Title: PHIKZ109 (Q8SD53) in Pseudomonas phage phiKZ

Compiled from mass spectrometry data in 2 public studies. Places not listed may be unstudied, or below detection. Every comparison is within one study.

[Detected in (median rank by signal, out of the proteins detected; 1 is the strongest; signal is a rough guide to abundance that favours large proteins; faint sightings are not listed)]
cultured cells (Pseudomonas aeruginosa with Pseudomonas phage phiKZ): no. 950 of 3000 (2 studies, 850 to 1100)

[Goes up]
phiKZ infection (5 min) vs uninfected, without Juk, in Pseudomonas aeruginosa cells grown in culture: 17× (n=3)

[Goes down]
Juk-expressing vs Juk-lacking cells, both infected with phiKZ for 5 min, in Pseudomonas aeruginosa cells grown in culture: 4.7× (n=3)